**Ig heavy chain V region 441 (P01806) in Mus musculus**

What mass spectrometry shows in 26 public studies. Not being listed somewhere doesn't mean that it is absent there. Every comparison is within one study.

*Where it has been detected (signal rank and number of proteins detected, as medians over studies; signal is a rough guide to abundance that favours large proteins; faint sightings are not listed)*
- blood plasma — #170 of 490 (9 studies, middle half 130 to 190)
- blood serum — #220 of 600 (2 studies, 160 to 280)
- bronchoalveolar lavage fluid — #1000 of 1900 (2 studies, 260 to 1800)
- saliva — #1400 of 2700 (1 study)
- lung tumor — #2100 of 4400 (1 study)
- subcutaneous white adipose tissue — #3400 of 6900 (2 studies, 2400 to 4400)
- neuroblastoma tumor — #4600 of 8200 (2 studies, 3200 to 6000)
- colon — #5000 of 8800 (1 study)
- kidney glomerulus — #6000 of 8800 (1 study)

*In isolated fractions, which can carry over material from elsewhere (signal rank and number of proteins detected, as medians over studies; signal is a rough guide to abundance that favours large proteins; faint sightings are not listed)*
- blood serum, extracellular vesicles (Mus musculus with Leishmania infantum) — #43 of 280 (1 study)

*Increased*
- splenic follicular B cells from mice, sorted and activated in culture with anti-IgM and IL-4 for 24 h | Myc knockout vs control | 2.5-fold (n=3)
- back skin of adult mice | imiquimod with vehicle gel vs vehicle gel only | 2.5-fold (n=6)
- tears of adult female mice | corneal abrasion (18 h) vs basal, in Pax6+/- mutant mice | 4.2-fold (n=5)

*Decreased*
- CD19+ B cells sorted from lymph nodes of adult C57BL/6 mice | LPS and IL-4 (24 h) vs naive | 3.7-fold (n=3)
- liver of male C57BL/6 mice | NPLC0393 vs no NPLC0393, both with CCl4 | 1.8-fold (n=3)

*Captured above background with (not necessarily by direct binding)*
- beta-TC3 mouse pancreatic beta cells | SMNDC1 pull-down vs control pull-down | quantified only in SMNDC1 IP (n=2)